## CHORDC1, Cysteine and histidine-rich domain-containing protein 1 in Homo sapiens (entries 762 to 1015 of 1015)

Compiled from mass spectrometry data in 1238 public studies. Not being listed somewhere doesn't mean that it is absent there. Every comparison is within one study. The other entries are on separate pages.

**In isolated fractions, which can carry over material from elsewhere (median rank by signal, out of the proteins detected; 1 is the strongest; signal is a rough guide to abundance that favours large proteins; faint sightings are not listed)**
• fibroblasts, culture medium  rank 460 of 1700 (1 study)
• JEG-3 cells, extracellular vesicles (Homo sapiens with Zika virus)  rank 450 of 1600 (1 study)
• K562 cells, lysosomal insoluble fraction  rank 680 of 3600 (1 study)
• HEK293 cells, culture medium  rank 570 of 2500 (1 study)
• iPSC-derived cardiomyocytes, culture medium  rank 450 of 1500 (1 study)
• Huh7 cells, cytoplasm  rank 890 of 5700 (1 study)
• HEK293F cells, cytosol  rank 630 of 2900 (1 study)
• HEK293T cells, SEC61b-positive ER membrane vesicles  rank 490 of 1700 (1 study)
• HEK293 cells, soluble fraction  rank 780 of 4300 (1 study)
• HEK293F cells, cytoplasm  rank 910 of 5700 (1 study)
• pancreatic cancer cell lines, cell surface  rank 720 of 3600 (1 study)
• neuroblastoma xenograft, plasma membrane  rank 820 of 4400 (1 study)
• HCT116 cells, extracellular vesicles  rank 530 of 1800 (1 study)
• pancreatic cancer cell lines, culture medium  rank 800 of 4100 (1 study)
• HUVEC, culture medium  rank 700 of 3100 (1 study)
• RKO cells, culture medium  rank 590 of 2200 (1 study)
• U937 cells, culture medium  rank 590 of 2100 (1 study)
• U2OS cells, mitochondria-enriched membranes  rank 820 of 3900 (1 study)
• MDA-MB-468 cells, culture medium  rank 660 of 2400 (1 study)
• MEG-01 cells, secretome  rank 670 of 2300 (1 study)
• HEK293T cells, extracellular vesicles  rank 940 of 4200 (1 study)
• 16HBE14o- cells, microvesicles (Homo sapiens with Mycobacteroides abscessus)  rank 990 of 4500 (1 study)
• LAPC-4 cells, extracellular vesicles  rank 1100 of 5600 (1 study)
• HEK293 cells, nucleoplasm  rank 950 of 4000 (1 study)
• HBEC34-KT cells, culture medium  rank 1100 of 5000 (1 study)
• T128 cells, cell surface  rank 820 of 2800 (1 study)
• NB-EBC1 cells, plasma membrane  rank 1100 of 5000 (1 study)
• angular gyrus, sarkosyl-insoluble fraction  rank 1100 of 4000 (1 study)
• NGP cells, plasma membrane  rank 1200 of 5500 (1 study)
• HEK293T cells, microsomes  rank 1400 of 6400 (1 study)
• colorectal cancer organoids, culture medium  rank 1000 of 3700 (1 study)
• NLF cells, plasma membrane  rank 1200 of 4300 (1 study)
• lung cancer cell lines, culture medium  rank 1200 of 4100 (1 study)
• colorectal cancer cell lines, culture medium  rank 1200 of 4100 (1 study)
• IMR-5 cells, plasma membrane  rank 1300 of 4500 (1 study)
• IMR-90 cells, soluble fraction  rank 1600 of 7100 (1 study)
• PC-3 cells, membranes  rank 1300 of 4600 (1 study)

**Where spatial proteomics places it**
• cytosol  U2OS cells, Flp-In 293 cells, HEK293 cells, SGBS adipocytes, THP-1 cells, iNeurons, HaCaT cells, iPSC-CMs, CFBE41o- cells, A549 cells

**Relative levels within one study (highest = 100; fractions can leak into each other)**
• haematopoietic and lymphoid cancer cell lines 100, bone cancer cell lines 87, ovary cancer cell lines 82, prostate cancer cell lines 78, down to biliary tract cancer cell lines 28
• HCC1954 cells 100, HCC1937 cells 93, HCC1569 cells 77, BT-549 cells 65, down to MCF7 cells 44
• HCC38 cells 100, T47D cells 92, CAL-51 cells 81, MDA-MB-157 cells 65, down to HCC1419 cells 39
• induced pluripotent stem cells 100, embryoid bodies 70, foreskin fibroblasts 45
• RKO cells 100, induced pluripotent stem cells 44, HT-29 cells 34
• embryonic stem cells 100, embryoid bodies 71, foreskin fibroblasts 54
• Caki-1 cells 100, Caki-2 cells 37, ECRF24 cells 36, ACHN cells 35, down to A-498 cells 23
• T47D cells 100, HCC1937 cells 85, MDA-MB-415 cells 23, BT-20 cells 14, down to MCF7 cells 9
• RS4;11 cells 100, KG-1 cells 65, UT-7 cells 58, KG-1a cells 55, down to EOL-1 cells 20
• SU.86.86 cells 100, KYSE-270 cells 68, TT cells 56, COR-L24 cells 41
• 2102Ep cells 100, embryonic stem cells 83, foreskin fibroblasts 33
• MKN cells 100, NUGC cells 46, HFE cells 12
• fractions of trophectoderm stem cells: whole 100, extracellular vesicles 35
• HEK293T cells 100, Jurkat cells 82, CAL-33 cells 68, SK-N-AS cells 31
• HCT116 cells 100, U2OS cells 83, HEK293T cells 69, RPE1 cells 25
• HuH-6 cells 100, HLE cells 90, HuH-1 cells 86, Huh7 cells 62, down to SNU-387 cells 20
• SK-MEL-147 cells 100, Jurkat cells 83, K562 cells 57, A431 cells 53, down to MCF7 cells 16
• pancreatic cancer cell lines culture medium 100, lung cancer cell lines culture medium 69, colorectal cancer cell lines culture medium 68, cancer-associated fibroblasts culture medium 52
• SW1990 cells 100, PANC-1 cells 77, Panc 10.05 cells 67, MIA PaCa-2 cells 55, down to AsPC-1 cells 28
• Huh-6 cells 100, HLE cells 90, HuH-1 cells 87, Huh7 cells 62, down to SNU-387 cells 20
• GIN28 cells membranes 100, GIN8 cells membranes 69, GIN31 cells membranes 61, astrocytes membranes 35
• PANC-1 cells 100, PANC-1 and stellate cell co-culture 97, pancreatic stellate cells 5
• PANC-1 cells 100, PANC-1 and stellate cell co-culture 84, pancreatic stellate cells 13
• ES-2 cells 100, JHOC-5 cells 82, CaOV3 cells 57, A2780 cells 41, down to KURAMOCHI cells 18
• fractions of neural stem cells: cytosol 100, whole 82, nucleus 19
• fractions of HEK293T cells: whole 100, microsomes 71, REEP5-positive ER membrane vesicles 47

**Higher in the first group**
• actinomycin D + nutlin-3a vs untreated — human A549 lung carcinoma cells (lysate) — 1.5x (n=3)
• NS1 G184R vs NS1 G184 virus (F103/M106 background) — human A549 cells — 1.7x (n=6)
• EBV infection (2 days) vs uninfected — primary B cells isolated from human peripheral blood and cultured — 1.8x (n=3)
• EBV infection (4 days) vs uninfected — primary B cells isolated from human peripheral blood and cultured — 1.3x (n=3)
• 5 µM sodium arsenite (24 h) vs untreated — human BEAS-2B bronchial epithelial cells — 1.8x (n=9)
• triple-negative breast tumor vs matched adjacent non-tumor tissue — surgically resected breast tissue from patients with triple-negative breast cancer — 2.2x (n=9)
• 3D culture vs 2D culture — human C3A hepatocellular carcinoma cells — 1.5x (n=3)
• SARS-CoV-2 infection (24 h) vs mock — human Calu-3 cells — 1.5x (n=3)
• 96 h after BCR stimulation vs before stimulation — primary chronic lymphocytic leukemia B cells from peripheral blood of patients, cultured ex vivo — 1.5x (n=6)
• colorectal adenocarcinoma vs matched benign colonic mucosa — colorectal adenocarcinoma tissue of colorectal cancer patients vs colonic mucosa of colorectal cancer patients — 1.8x (n=15)
• covalent PIN1 inhibitor CL41 vs DMSO — cultured human cells — 1.3x (n=2)
• BRG1 knockout after 8 months vs early time point — human HCT116 colorectal cancer cells — 1.3x (n=2)
• Httex1 72Q-GFP vs GFP alone — urea-soluble insoluble fraction of human HEK293 cells transfected with huntingtin exon 1 constructs — 76x (n=3)
• AAV5 triple transfection (72 h) vs mock transfection — human FreeStyle 293-F (HEK293) suspension cells — 1.7x (n=3)
• HNF4A DNA-binding domain deletion vs wild type, at day 16 — immature hepatocytes (day 16 of differentiation) derived from human embryonic stem cells — 1.6x (n=4)
• elesclomol with CuCl2 vs vehicle (DMSO) — human HT-1080 fibrosarcoma cells — 2.5x (n=3)
• SARS-CoV infection (48 h) vs mock — human Huh7 hepatoma cells — 1.5x (n=3)
• DMAG-17 (3 days) vs untreated — proliferative early-passage human IMR90 lung fibroblasts — 1.7x (n=3)
• lesional psoriasis skin vs healthy control skin — laser-microdissected inner epidermis (excluding stratum corneum) of human skin biopsies — 1.5x (n=8)
• chronic BRAF-inhibitor resistant vs parental, both DMSO-treated — human K029A melanoma cells — 1.4x (n=3)
• pitavastatin plus GGPP vs pitavastatin alone, in BRAF-inhibitor resistant cells — human K029A melanoma cells — 1.3x (n=3)
• imatinib-resistant K562IR vs imatinib-sensitive K562 — exosomes from human K562 chronic myeloid leukemia cells — 3.3x (n=5)
• ATP6V1E1 knockdown vs non-targeting control — lysosomes isolated by Lyso-IP from human K562 CRISPRi cells (total lysosomal extract) — 1.8x (n=3)
• hepatocellular carcinoma tumor vs adjacent non-tumor tissue — liver tissue from patients with hepatocellular carcinoma — 2.1x (n=124)
• hepatocellular carcinoma tumor vs matched adjacent non-tumor tissue — liver tissue of hepatocellular carcinoma patients — 2.1x (n=8)
• LNCaP prostate cancer cells vs benign RWPE-1 cells, both in MEM — human LNCaP prostate cancer cells vs human RWPE-1 benign prostate epithelial cells — 2.1x (n=3)
• large cell neuroendocrine carcinoma vs adenocarcinoma — early-stage non-small cell lung cancer tumours — 1.3x (n=10)
• CPYPP (10 µM, 24 h) vs untreated — human MDA-MB-435 cells — 2x (n=2)
• PC3 prostate cancer cells vs benign RWPE-1 cells, both in MEM — human PC3 prostate cancer cells vs human RWPE-1 benign prostate epithelial cells — 1.6x (n=3)
• 12 h after enzymatic dissociation vs undissociated monolayer — human induced pluripotent stem cell-derived retinal pigment epithelium monolayers — 1.4x (n=3)
• 48 h after enzymatic dissociation vs undissociated monolayer — human induced pluripotent stem cell-derived retinal pigment epithelium monolayers — 1.5x (n=3)
• 2 days after wounding vs 1 day after wounding — full-thickness skin biopsies from leg wounds of healthy older adults — 2.1x (n=14)
• 7 days after wounding vs 1 day after wounding — full-thickness skin biopsies from leg wounds of healthy older adults — 1.9x (n=14)
• periprosthetic joint infection vs non-infectious arthroplasty failure — sonicate fluid from arthroplasty components removed at revision surgery from people — 2.2x (n=24)
• semantic dementia vs non-demented controls — laser-microdissected grey matter of temporal cortex from human post-mortem brain — 1.5x (n=22)
• early-onset Alzheimer's disease vs age-matched cognitively unimpaired younger controls — post-mortem middle temporal lobe grey matter from human donors — 1.6x (n=11)
• TNF plus cycloheximide (24 h) vs before treatment — culture supernatant of human THP-1 cells — 2.1x (n=4)
• U266 EVs vs MM.1s EVs — extracellular vesicles from human U266 multiple myeloma cells vs extracellular vesicles from human MM.1s multiple myeloma cells — 2x (n=3)

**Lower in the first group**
• RTCB knockout vs non-targeting control, both pre-treated with interferon alpha — human A549 lung adenocarcinoma cells pre-treated with interferon alpha — 1.7x (n=4)
• doxycycline-induced EWSR1-FLI1 knockdown vs untreated — human A673 Ewing sarcoma cells with doxycycline-inducible EWSR1-FLI1 shRNA — 1.8x (n=3)
• bone marrow (immature) reticulocytes vs circulating reticulocytes — human bone marrow reticulocytes vs human circulating reticulocytes isolated from peripheral blood — quantified only in circulating reticulocytes (n=4)
• doxycycline-induced EWSR1-FLI1 knockdown vs untreated — human CHLA-10 Ewing sarcoma cells with doxycycline-inducible EWSR1-FLI1 shRNA — 2x (n=3)
• PIM3 overexpression vs empty vector control — stably transduced human cultured cells — 1.6x (n=3)
• STM METTL3 inhibitor vs DMSO — cultured human cells — 1.6x (n=4)
• embryoid bodies vs iPSCs — embryoid bodies differentiated from human hi12 iPSCs vs human hi12 induced pluripotent stem cells — 1.5x (n=3)
• embryoid body differentiation vs undifferentiated stem cells — embryoid bodies differentiated from human H9 embryonic stem cells vs human H9 embryonic stem cells — 1.3x (n=3)
• embryoid body differentiation vs undifferentiated stem cells — embryoid bodies differentiated from human HS980 embryonic stem cells vs human HS980 embryonic stem cells — 1.4x (n=3)
• doxycycline-induced EWSR1-FLI1 knockdown vs untreated — human EW-22 Ewing sarcoma cells with doxycycline-inducible EWSR1-FLI1 shRNA — 1.6x (n=3)
• YRDC knockdown vs control knockdown, both in high threonine medium — human GSC456 glioblastoma stem cells — 1.4x (n=4)
• CSC-enriched spheroids in serum-free 3D culture vs adherent parental cells in serum-containing medium — human HCT116 colorectal cancer cells — 1.7x (n=3)
• MRPS27 knockout vs wild type — human HEK293 cells — 2.7x (n=4)
• MRPS31 knockout vs wild type — human HEK293 cells — 2x (n=4)
• ATP5F1B knockout vs wild type — human HEK293 cells — 1.6x (n=3)
• cPDS vs untreated — human HEK293T cells — 1.5x (n=5)
• MLN4924 vs DMSO in cysteine-free medium — human HEK293T cells — 1.6x (n=4)
• day 12 of HC3X differentiation vs day 0 undifferentiated — human induced pluripotent stem cells undergoing hepatogenic differentiation — 3x (n=4)
• day 20 of HC3X differentiation vs day 0 undifferentiated — human induced pluripotent stem cells undergoing hepatogenic differentiation — 2.8x (n=4)
• narciclasine (24 h) vs DMSO — human HMC3 microglial cells — 1.5x (n=3)
• Torin2 (24 h) vs DMSO — human HMC3 microglial cells — 1.7x (n=3)
• PHD2 and GSTP1 double knockout vs control — human HT29 colorectal cancer cells — 1.8x (n=3)
• induced hepatocytes vs iPSCs, both control — induced hepatocytes differentiated from human iPSCs in culture vs human induced pluripotent stem cells — 2.2x (n=5)
• Ngn2-induced neurons (18 days) vs hiPSCs — human hiPSC-derived Ngn2-induced neurons vs human hiPSCs — 2.6x (n=2)
• differentiation time point 10 vs time point 1 — human iPSC-derived NGN2-induced glutamatergic neurons — 2.2x (n=2)
• day 4 vs day 0 of neuronal differentiation — H9 human embryonic stem cells differentiating into induced neurons by NGN2 induction — 1.7x (n=2)
• day 6 vs day 0 of neuronal differentiation — H9 human embryonic stem cells differentiating into induced neurons by NGN2 induction — 2.1x (n=2)
• day 8 vs day 0 of neuronal differentiation — H9 human embryonic stem cells differentiating into induced neurons by NGN2 induction — 1.7x (n=2)
• day 10 vs day 0 of neuronal differentiation — H9 human embryonic stem cells differentiating into induced neurons by NGN2 induction — 1.7x (n=2)
• day 12 vs day 0 of neuronal differentiation — H9 human embryonic stem cells differentiating into induced neurons by NGN2 induction — 1.9x (n=2)
• 9 days of differentiation vs undifferentiated iPSCs — human iPSC-derived NGN2-induced glial-free excitatory neurons (igNeurons) differentiated from iPSCs — 2.4x (n=3)
• day 40 neurons vs undifferentiated iPSCs — human iPSC-derived NGN2-induced glial-free excitatory neurons (igNeurons) differentiated from iPSCs — 2x (n=3)
• day 60 vs day 5 of maturation, cTnC D65A mutant — human iPSC-derived cardiomyocytes — 1.8x (n=3)
• day 17 of differentiation vs day 0 — human induced pluripotent stem cells differentiated into keratinocytes in culture — 1.6x (n=5)
• day 3 of neuronal differentiation vs undifferentiated iPSCs — human KOLF2.1J iPSCs differentiated into neurons in culture — 1.7x (n=5)
• day 7 of neuronal differentiation vs undifferentiated iPSCs — human KOLF2.1J iPSCs differentiated into neurons in culture — 1.9x (n=5)
• day 10 of neuronal differentiation vs undifferentiated iPSCs — human KOLF2.1J iPSCs differentiated into neurons in culture — 2x (n=5)
• day 14 of neuronal differentiation vs undifferentiated iPSCs — human KOLF2.1J iPSCs differentiated into neurons in culture — 2.3x (n=5); this study has 2 more such comparisons
• day 5 vs day 0 of doxycycline-induced NGN3 differentiation — human NGN3-inducible iPSC-derived neurons (NGN3m line) differentiated in culture — 1.6x (n=3)
• day 5 vs day 3 of doxycycline-induced NGN3 differentiation — human NGN3-inducible iPSC-derived neurons (NGN3m line) differentiated in culture — 1.8x (n=3)
• day 7 of differentiation vs day 0 iPSCs — human Ff-I01 iPSCs differentiated into hepatocyte-like cells in 2D culture — 1.9x (n=3)
• day 9 of differentiation vs day 0 iPSCs — human Ff-I01 iPSCs differentiated into hepatocyte-like cells in 2D culture — 2x (n=3)
• day 11 of differentiation vs day 0 iPSCs — human Ff-I01 iPSCs differentiated into hepatocyte-like cells in 2D culture — 3.3x (n=3)
• day 13 of differentiation vs day 0 iPSCs — human Ff-I01 iPSCs differentiated into hepatocyte-like cells in 2D culture — 3.6x (n=3); this study has 2 more such comparisons
• apical-out suspension culture vs Matrigel culture, both in differentiation medium for 6 days — human jejunal enteroids derived from adult stem cells — 2x (n=4)
• PMA vs untreated, in SNORD127-inactivated cells — human K562 cells with SNORD127 gene inactivated — 1.8x (n=3)
• differentiation day 4 (96 h) vs proliferating myoblasts (day -1) — immortalized human KM155C25 skeletal muscle satellite cells — 1.3x (n=3)
• day 15 of differentiation vs day 0, wild type — human LUHMES cells differentiated towards neurons in culture — 2.3x (n=3)
• long-term estrogen deprivation vs parental regular medium — human MCF7 breast cancer cells — 1.5x (n=3)
• NEDD4 siRNA knockdown vs control siRNA — human MDA-MB-231 breast cancer cells — 1.3x (n=3)
• palbociclib (7 days) vs DMSO, in serum-containing medium — human MDA-MB-231 breast cancer cells — 2.6x (n=2)
• palbociclib (7 days) vs DMSO, serum-free medium for the last 24 h — human MDA-MB-231 breast cancer cells — 1.9x (n=3)
• doxycycline-induced EWSR1-FLI1 knockdown vs untreated — human MHH-ES-1 Ewing sarcoma cells with doxycycline-inducible EWSR1-FLI1 shRNA — 1.6x (n=3)
• day 21 neural stem cells vs day 0 iPSCs — 3D neural stem cell spheroids derived from human SBAD2 iPSCs by neural induction vs human SBAD2 induced pluripotent stem cells — 1.6x (n=5)
• day 120 vs day 40 in hSYN1::dTomato+ neurons — hSYN1::dTomato-positive cells FACS-sorted from telencephalic organoids grown from human H9 dual reporter stem cells — 1.5x (n=3)
• 500 nM brequinar (24 h) vs DMSO — human PaTu-8902 pancreatic cancer cells — 1.9x (n=3)
• 5 uM brequinar (24 h) vs DMSO — human PaTu-8902 pancreatic cancer cells — 1.9x (n=3)
• 500 nM brequinar (7 days) vs DMSO — human PaTu-8902 pancreatic cancer cells — 1.7x (n=3)
• 5 uM brequinar (7 days) vs DMSO — human PaTu-8902 pancreatic cancer cells — 1.7x (n=3)
• doxycycline-induced EWSR1-FLI1 knockdown vs untreated — human POE Ewing sarcoma cells with doxycycline-inducible EWSR1-FLI1 shRNA — 1.6x (n=3)
• doxycycline-induced EWSR1-FLI1 knockdown vs untreated — human RD-ES Ewing sarcoma cells with doxycycline-inducible EWSR1-FLI1 shRNA — 1.6x (n=3)
• day 3 vs day 0 of neuronal induction, 2D culture — human ReNcell neural stem cells differentiated into neurons — 1.6x (n=2)
• day 8 vs day 0 of neuronal induction, 2D culture — human ReNcell neural stem cells differentiated into neurons — 1.6x (n=2)
• day 18 vs day 0 of neuronal induction, 2D culture — human ReNcell neural stem cells differentiated into neurons — 1.8x (n=2)
• day 3 vs day 0 of neuronal induction, 3D culture — human ReNcell neural stem cells differentiated into neurons — 1.4x (n=2); this study has 2 more such comparisons
• palbociclib 6 days vs 2 days — human RPE1 cells arrested in G1 with palbociclib — 1.3x (n=3)
• differentiated vs undifferentiated, wild type — human SH-SY5Y neuroblastoma cells — 2.7x (n=3)
• FT671 vs DMSO, undifferentiated — human SH-SY5Y neuroblastoma cells — 1.6x (n=3)
• retinoic acid in 10% FBS for 6 days vs undifferentiated — human SH-SY5Y neuroblastoma cells — 1.6x (n=3)
• FB23-2 (8 µM, 24 h) vs DMSO — patient-derived SU-DIPGXIII diffuse midline glioma cells — 2.1x (n=3)
• oxaliplatin vs untreated, both with OGT knockdown — human SW620 colorectal cancer cells — 1.8x (n=3)
• Pladienolide B (1.5 nM, 48 h) vs untreated — human SW620 colorectal adenocarcinoma cells — 1.5x (n=3)
• PMA-differentiated M0 macrophages vs undifferentiated THP-1 monocytes — PMA-differentiated human THP-1 macrophages vs human THP-1 cells — 1.8x (n=3)
• 2% DMSO vs N2B27 medium without DMSO — human naive pluripotent stem cells differentiated in 2D culture toward trophectoderm — 2x
• temozolomide for 6 days vs untreated — human U251 glioblastoma cells under continuous temozolomide treatment — 1.9x (n=5)
• TNF plus Smac mimetic plus IDN-6556 (3 h) vs untreated — culture supernatant of human U937 cells — 1.6x (n=4)

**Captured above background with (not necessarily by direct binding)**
• 6psHA pull-down vs biotin alone — pull-downs with NeutrAvidin beads from lysates of human bone marrow stromal cells — quantified only in 6psHA (n=5)
• ppsHA pull-down vs biotin alone — pull-downs with NeutrAvidin beads from lysates of human bone marrow stromal cells — quantified only in ppsHA (n=5)
• RAF1 K375M-TurboID vs GFP-TurboID, both in full medium — streptavidin pull-downs of biotinylated proteins from human cells with doxycycline-inducible TurboID fusions — 2.1x (n=3)
• RAF1 K375M-TurboID vs GFP-TurboID, both amino acid starved for 30 min — streptavidin pull-downs of biotinylated proteins from human cells with doxycycline-inducible TurboID fusions — 2.2x (n=3)
• 45S rRNA FISH+ labeling vs control — streptavidin pull-downs of biotinylated proteins from fixed human cultured cells — quantified only in 45S rRNA FISH+ (n=3)
• NDUFA9 pull-down vs mitochondrial-targeted control, empty vector, DMSO — streptavidin pull-downs of mitochondrial fractions from human cultured cells expressing TurboID (BF) fusions — 2.4x (n=3)
• ATP5A pull-down vs mitochondrial-targeted control, empty vector, DMSO — streptavidin pull-downs of mitochondrial fractions from human cultured cells expressing TurboID (BF) fusions — 3.2x (n=3)
• MIB1-APEX2 vs APEX2-mKate, both uninfected — streptavidin pull-downs of APEX2 proximity-labelled proteins from MIB1 knockout human Hap1 cells stably expressing APEX2 fusion proteins — 2.2x (n=3)
• BioID2-RPA3 pull-down vs parental cells without bait, untreated — streptavidin pull-downs of biotinylated proteins from human HEK293 Flp-In T-REx cells — quantified only in RPA3 untreated (n=3)
• APEX2-ULK1 vs APEX2 alone, both with FIP200 siRNA — APEX2 proximity-labelling streptavidin pull-downs from human HEK293 Flp-In T-REx cells — 2.3x (n=3)
• 1 uM Rabazi probe vs 1 uM rabeprazole without azide — probe-labelling pull-downs from human HEK293 MSR cells — 2.2x (n=3)
• 10 uM Rabazi probe vs 10 uM rabeprazole without azide — probe-labelling pull-downs from human HEK293 MSR cells — 14x (n=3)
• oligo-pS94-NME1 bait vs pS94-NME1 bait — NME1 pull-downs from human HEK293T cell lysate — 2.2x (n=4, technical repeats)
• FLAG-USP19 pull-down vs FLAG-MXRA8 pull-down — anti-FLAG pull-downs from human HEK293T cells — 16x (n=4)
• BBS6-GFP pull-down vs GFP alone — anti-GFP pull-downs from human HEK293T cells transfected with GFP constructs — 2.7x (n=4)
• IRE1β-TurboID vs V5-TurboID control, both with DMSO — streptavidin pull-downs of biotinylated proteins from human HMC-1.2 mast cell leukemia cells expressing IRE1β-TurboID vs streptavidin pull-downs of biotinylated proteins from human HMC-1.2 mast cell leukemia cells expressing V5-TurboID — 8.3x (n=3)
• IRE1β-TurboID vs V5-TurboID control, both with tunicamycin — streptavidin pull-downs of biotinylated proteins from human HMC-1.2 mast cell leukemia cells expressing IRE1β-TurboID vs streptavidin pull-downs of biotinylated proteins from human HMC-1.2 mast cell leukemia cells expressing V5-TurboID — 6.1x (n=3)
• TRIM24 pull-down vs IgG — RIME pull-downs from human MCF-7 cells — quantified only in MCF-7 TRIM24 (n=4)
• STAT1-TurboID vs TurboID-GFP, both with IFN-α2 for 20 min — streptavidin pull-downs of biotinylated proteins from human MRC-5/hTERT lung fibroblasts expressing TurboID fusions — 2.8x (n=3)
• telomere-targeting sgRNA vs GAL4 control sgRNA — dCas9-GFP pull-downs of crosslinked chromatin from human U2OS cells — 2.3x (n=4)
• TurboID-TAp53γ pull-down vs TurboID alone — streptavidin pull-downs from human U2OS Flp-In T-REx cells expressing TurboID fusions, induced with tetracycline for 24 h — 2.9x (n=3)
• TurboID-Δ133p53α pull-down vs TurboID alone — streptavidin pull-downs from human U2OS Flp-In T-REx cells expressing TurboID fusions, induced with tetracycline for 24 h — 2.3x (n=3)

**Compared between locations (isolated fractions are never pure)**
• embryonal carcinoma cells vs foreskin fibroblasts — Homo sapiens — 3.3x higher (n=3)
• density fraction 4 (endo-lysosomal-enriched EVs) vs fraction 1 (plasma membrane-enriched EVs) — extracellular vesicles isolated by density gradient from postmortem brain tissue of individuals with Alzheimer's disease — 2.3x lower (n=8)
• density fraction 8 vs fraction 1 — extracellular vesicles isolated by density gradient from postmortem brain tissue of individuals with Alzheimer's disease — 2.4x lower (n=5)
• cancer-associated fibroblasts vs cancer cell lines — Homo sapiens — 2.4x lower (n=3)
• nucleus vs cytosol, resting cells — Homo sapiens CD4+ T cells — 4.8x lower (n=3)
• membrane/organelle fraction vs cytosol, resting cells — Homo sapiens CD4+ T cells — 3.6x lower (n=3)
• isolated cerebral vessels vs bulk cortical tissue — cortical brain tissue of healthy adult humans — 8.1x lower (n=4)
• nucleus vs cytoplasm in mock-infected cells — Homo sapiens cultured cells — 6.4x lower (n=4)
• embryonic stem cells vs foreskin fibroblasts — Homo sapiens — 2.6x higher (n=3)
• fibroblasts vs embryonic stem cells — Homo sapiens — 3x lower (n=3)
• fibroblasts vs iPSCs — Homo sapiens — 2.2x lower (n=3)
• foreskin fibroblasts vs H9 embryonic stem cells — Homo sapiens — 1.7x lower (n=3)
• foreskin fibroblasts vs HS980 embryonic stem cells — Homo sapiens — 1.8x lower (n=3)
• HCT116 vs HCT15 cells, both with BSA vehicle — Homo sapiens — 1.9x higher (n=6)
• nuclear fraction vs cytoplasmic fraction — Homo sapiens HEK293F cells — 12x lower (n=4)
• microsomes vs cell lysate — human HEK293T cells expressing cleavable epitope-tagged REEP5 — 1.5x lower (n=3)
• HLE cells vs PH5CH hepatocytes — Homo sapiens — 2.2x higher (n=3)
• Huh-7 Lunet hepatoma cells vs HEK293 cells — Homo sapiens — 2x lower (n=4)
• neurites vs somata, wild-type ZNF804A — Homo sapiens iPSC-derived cortical neurons — 1.6x higher (n=5)
• KURAMOCHI vs OVSAHO cells — Homo sapiens — 1.6x lower (n=6)
• KURAMOCHI vs NIHOVCAR3 cells — Homo sapiens — 2x lower (n=6)
• KURAMOCHI vs CAOV3 cells — Homo sapiens — 3.1x lower (n=6)
• nucleus vs whole cell input — human neural stem cells — 3.6x lower (n=4)
• nucleus vs cytosol — human neural stem cells — 4.8x lower (n=4)
• islets vs exocrine tissue, non-pregnant — Homo sapiens — 1.6x higher (n=6)
• PC3 vs 22RV1 cells, both vehicle controls in full medium — Homo sapiens — 3.3x higher (n=2)
• RKO cells vs iPSCs — Homo sapiens — 2.3x higher (n=3)
• small extracellular vesicles vs cell lysate — human SW480 colorectal cancer cells — 22x lower (n=3)
• large extracellular vesicles vs cell lysate — human SW480 colorectal cancer cells — 10x lower (n=3)
• small membrane-bound remnants vs cell lysate — human SW480 colorectal cancer cells — 3.1x lower (n=3)
• small extracellular vesicles vs cell lysate — human SW620 colorectal cancer cells — 5.2x lower (n=3)
• large extracellular vesicles vs cell lysate — human SW620 colorectal cancer cells — 4.7x lower (n=3)
• small membrane-bound remnants vs cell lysate — human SW620 colorectal cancer cells — 3.8x lower (n=3)
• extruded nanovesicles vs whole cell lysate — Homo sapiens trophectoderm stem cells — 4.9x lower (n=5)
• extracellular vesicles vs whole cell lysate — Homo sapiens trophectoderm stem cells — 2.7x lower (n=6)

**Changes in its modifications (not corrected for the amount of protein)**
• K89 acetylation (Q9UHD1): HDAC3 knockout with catalytically inactive HDAC3 vs wild type — human HAP1 cells — 1.4x lower (n=3)
• S110 phosphorylation (Q9UHD1): 10% serum (10 min) vs untreated — human cardiac myocytes (HCM) in culture — 4.2x lower (n=4)
• S110 phosphorylation (Q9UHD1): 10% serum (10 min) vs untreated — human ML-1 cells — 3.4x lower (n=4)
• S110 phosphorylation (Q9UHD1): 8 days vs 0 min of differentiation — human pluripotent stem cells differentiating into cerebral organoids — 1.6x higher (n=4)
• S200 phosphorylation (Q9UHD1): 10% serum (10 min) vs untreated — human cardiac myocytes (HCM) in culture — 5.6x lower (n=4)
• S51 phosphorylation (Q9UHD1): kinase-dead DYRK1A(K188R)-SFB vs wild-type DYRK1A-SFB overexpression — human RPE-1 retinal pigment epithelial cells — 2.2x lower (n=4)
• T199 phosphorylation (Q9UHD1): 30 min anti-IgM stimulation vs unstimulated, both with DMSO solvent — human BL-2 Burkitt lymphoma cells — 1.7x higher (n=2)
• T199 phosphorylation (Q9UHD1): 10% serum (10 min) vs untreated — human BT-474 cells — 1.5x lower (n=4)
• T199 phosphorylation (Q9UHD1): MRTX1257 (24 h) vs DMSO — human NCI-H358 lung cancer cells — 1.3x lower (n=4)
• T199 phosphorylation (Q9UHD1): MRTX1257 (24 h) vs DMSO — human MIA PaCa-2 pancreatic cancer cells — 1.4x higher (n=4)
• T199 phosphorylation (Q9UHD1): MRTX1257 (72 h) vs DMSO — human SW837 colorectal cancer cells — 2.3x lower (n=4)
• T204 phosphorylation (Q9UHD1): additional 10% serum (10 min) vs untreated — human SU-DHL-4 cells — 16x higher (n=4)
• T47 phosphorylation (Q9UHD1): 10% serum (10 min) vs untreated — human cardiac myocytes (HCM) in culture — 2x lower (n=4)
• T47 phosphorylation (Q9UHD1): MRTX1257 (24 h) vs DMSO — human NCI-H358 lung cancer cells — 1.5x lower (n=4)
• T47 phosphorylation (Q9UHD1): Salmonella infection (30 min) vs uninfected — human HCT116 cells — 3x higher (n=3)
• T47 phosphorylation (Q9UHD1): Salmonella infection (2 h) vs uninfected — human HCT116 cells — 2.8x higher (n=3)
• T47 phosphorylation (Q9UHD1): long-term estrogen-deprived (LTED) vs parental, both serum-starved and unstimulated — human MCF7 breast cancer cells — 4.3x higher (n=3)
• T47 phosphorylation (Q9UHD1): tamoxifen-resistant (TAMR) vs parental, both serum-starved and unstimulated — human MCF7 breast cancer cells — 4.4x higher (n=3)
• T47 phosphorylation (Q9UHD1): hypoxia and glucose deprivation vs normoxia and glucose-replete — human T24 bladder cancer cells — 3.8x higher (n=3)